# Fbxw17 – F-box and WD-40 domain protein 17, Mus musculus

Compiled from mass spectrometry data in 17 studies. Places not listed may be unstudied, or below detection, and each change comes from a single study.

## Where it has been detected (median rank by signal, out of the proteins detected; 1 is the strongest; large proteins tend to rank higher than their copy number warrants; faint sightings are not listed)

• nucleus pulposus	rank 1500 of 4300 (1 study)
• mini-oocytes	rank 3000 of 6000 (1 study)
• full-grown oocytes	rank 2700 of 4200 (1 study)
• podocytes	rank 4100 of 7400 (1 study)
• glomeruli	rank 5100 of 9700 (1 study)
• spinal cord stem cell cultures	rank 4800 of 7700 (1 study)
• embryonic fibroblasts	rank 5400 of 9000 (1 study)
• thoracic aorta	rank 5100 of 7900 (1 study)
• kidney glomerulus	rank 5700 of 8800 (1 study)
• lung	rank 5900 of 8800 (2 studies, 5200 to 6600)
• testis	rank 6600 of 9600 (2 studies, 5900 to 7400)

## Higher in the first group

• mouse EPP2 pancreatic cancer cells with doxycycline-induced Cas9; 50 nM rapamycin (40 h) vs DMSO in Ctu1 knockout cells: 1.6-fold (n=5)
• mouse EPP2 pancreatic cancer cells with doxycycline-induced Cas9; 50 nM rapamycin (40 h) vs DMSO in Elp3 knockout cells: 1.6-fold (n=5)
• liver of mice; CDAHFD vs regular chow: 2.3-fold (n=6)
• quiescent primary lung fibroblasts from mice, grown to confluence in culture; 450 mOsm/l medium vs 350 mOsm/l control, both at 37 °C: 1.4-fold (n=2)
• oocytes isolated from mouse ovaries; postnatal day 10 vs day 5: 1.6-fold (n=6)
• oocytes isolated from mouse ovaries; postnatal day 15 vs day 10: 1.6-fold (n=6)
• spleen of C57BL/6J mice; 8 weeks vs 4 weeks of age: 1.5-fold (n=10)

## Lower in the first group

• mouse embryonic fibroblasts and early iPSC colonies during reprogramming with Yamanaka factors; CYLD-deficient vs wild-type, day 3 of reprogramming: 3.4-fold (n=3)